== Hypsibius exemplaris BV898_10720 (Elongation factor 1-gamma) ==

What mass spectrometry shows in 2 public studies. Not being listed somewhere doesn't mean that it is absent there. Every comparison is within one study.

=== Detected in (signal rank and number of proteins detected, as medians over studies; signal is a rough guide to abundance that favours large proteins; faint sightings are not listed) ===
whole body | rank 140 of 2000 (1 study)
whole organism | rank 470 of 2700 (1 study)

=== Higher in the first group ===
500 Gy gamma irradiation with 18 h recovery vs untreated [whole adult Hypsibius exemplaris tardigrades]: 1.6x (n=3)